Rattus norvegicus NHL repeat-containing protein 2 (Nhlrc2)

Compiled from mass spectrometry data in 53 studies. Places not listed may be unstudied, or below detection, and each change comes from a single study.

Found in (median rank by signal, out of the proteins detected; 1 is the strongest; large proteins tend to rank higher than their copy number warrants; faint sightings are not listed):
neurointermediate lobe of pituitary — #1000 of 7400 (2 studies, 870 to 1200)
kidney — #1400 of 7300 (3 studies, 1200 to 2300)
right atrium — #1300 of 5700 (1 study)
left atrium — #1300 of 5600 (1 study)
left ventricle — #1300 of 5400 (1 study)
right ventricle — #1400 of 5300 (1 study)
submandibular gland — #1300 of 4700 (1 study)
lung — #1800 of 7600 (2 studies, 1400 to 2100)
heart left ventricle — #1200 of 3300 (4 studies, 1100 to 2000)
oligodendrocyte precursor cells — #1300 of 3400 (1 study)
heart — #1600 of 4500 (6 studies, 1400 to 1800)
INS-1 cells — #1800 of 5000 (1 study)
cochlea — #1200 of 2000 (1 study)
PC12 cells — #1700 of 3900 (1 study)
thymus — #1700 of 3800 (1 study)
liver — #1700 of 3700 (7 studies, 1200 to 2000)
RCS cells — #1700 of 3400 (1 study)
Sertoli cells — #1900 of 4400 (1 study)
urine — #1300 of 1900 (1 study)
INS-1E cells — #3100 of 10000 (1 study)
frontal cortex — #2400 of 5800 (2 studies, 2100 to 2700)
cardiomyocytes — #2000 of 4000 (3 studies, 950 to 2700)
hippocampus — #2700 of 6800 (4 studies, 2200 to 3800)
NR8383 cells — #2700 of 6000 (1 study)
kidney tubules — #2800 of 5900 (1 study)
cultured neuronal cells — #3200 of 6300 (1 study)
cerebellum molecular layer — #2900 of 5100 (1 study)
trigeminal ganglion — #2800 of 4800 (1 study)
cerebellar white matter — #2900 of 4900 (1 study)
spinal cord — #3400 of 6700 (2 studies, 2300 to 4400)
medial prefrontal cortex — #2800 of 4500 (1 study)
prostate — #2600 of 3900 (1 study)
glomerulus — #3500 of 6200 (1 study)
spermatocytes — #3000 of 4300 (1 study)
testis — #3600 of 5600 (1 study)
primitive heart tube — #4100 of 7100 (1 study)
bone marrow mesenchymal stromal cells — #4300 of 7300 (1 study)
heart primordium — #4400 of 7200 (1 study)

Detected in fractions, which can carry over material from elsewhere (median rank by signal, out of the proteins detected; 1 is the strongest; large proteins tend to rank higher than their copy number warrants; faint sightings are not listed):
INS-1E cells, cytoplasm — #1500 of 6800 (1 study)

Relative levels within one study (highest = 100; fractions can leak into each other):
lung 100, kidney 92, testis 44, skeletal muscle 28
fractions of INS-1E cells: cytoplasm 100, whole 37, membranes 5, nucleus 3

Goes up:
7-day myotubes vs undifferentiated myoblasts, in membrane-enriched fraction of rat L6 myoblast cell line differentiated into myotubes: 1.3-fold (n=3)

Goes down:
angiotumoroid (tumor cells plus microvascular fragments) vs microvascular fragment spheroid, in angiotumoroids of primary rat breast tumor cells co-cultured with adipose-derived microvascular fragments in low-attachment culture vs spheroids of rat adipose-derived microvascular fragments grown in low-attachment culture: 1.7-fold (n=4)
Tbx18 transduction vs GFP transduction, in neonatal rat ventricular myocytes in culture: 1.4-fold (n=5)

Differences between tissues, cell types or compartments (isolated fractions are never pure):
cytoplasm vs total lysate, in Rattus norvegicus INS-1E cells: 2.1-fold higher (n=3)
membrane fraction vs total lysate, in Rattus norvegicus INS-1E cells: 7.7-fold lower (n=3)
nucleus vs total lysate, in Rattus norvegicus INS-1E cells: 11-fold lower (n=3)
leg muscle vs kidney, in Rattus norvegicus: 2.7-fold lower (n=4)
testis vs kidney, in Rattus norvegicus: 2-fold lower (n=4)